## FKBP1A Peptidylprolyl isomerase in Canis lupus [F1PWN3]

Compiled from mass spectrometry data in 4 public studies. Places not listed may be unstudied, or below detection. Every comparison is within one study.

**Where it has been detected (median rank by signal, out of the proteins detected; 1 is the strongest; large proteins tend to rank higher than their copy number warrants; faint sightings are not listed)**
* mammary tumor [no. 320 of 2000 (1 study)]
* cerebrospinal fluid [no. 380 of 1000 (1 study)]

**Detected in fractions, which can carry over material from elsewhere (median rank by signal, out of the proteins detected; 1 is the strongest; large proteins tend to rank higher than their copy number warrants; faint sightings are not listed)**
* proximal colon, mucus [no. 160 of 3200 (1 study)]
* distal colon, mucus [no. 200 of 3600 (1 study)]
* cecum, mucus [no. 180 of 2700 (1 study)]
* ileum, mucus [no. 310 of 3100 (1 study)]
* jejunum, mucus [no. 460 of 3500 (1 study)]
* cerebrospinal fluid, extracellular vesicles [no. 360 of 1300 (1 study)]
* duodenum, mucus [no. 860 of 3300 (1 study)]

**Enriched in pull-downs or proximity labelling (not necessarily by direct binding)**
* Pals1-APEX2-EGFP (0 min) vs NES-APEX2 control [streptavidin pull-downs of APEX2 proximity-labelled proteins from MDCK-II cells]: 2-fold (n=4)

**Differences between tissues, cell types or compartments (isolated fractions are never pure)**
* SEC fraction 3 vs SEC fraction 5 [pooled cerebrospinal fluid from dogs]: 20-fold higher (n=3)